Bos taurus Neutral amino acid transporter A (SLC1A4)

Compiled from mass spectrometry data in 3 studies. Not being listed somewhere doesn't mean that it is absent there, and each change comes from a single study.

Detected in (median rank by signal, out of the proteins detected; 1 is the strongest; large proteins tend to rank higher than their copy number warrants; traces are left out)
- cerebral cortex  no. 690 of 1200 (1 study)
- arcuate nucleus  no. 2100 of 4300 (1 study)

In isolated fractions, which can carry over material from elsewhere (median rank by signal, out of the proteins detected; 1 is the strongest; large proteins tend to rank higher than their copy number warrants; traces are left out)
- rod outer segments, membranes  no. 280 of 2900 (1 study)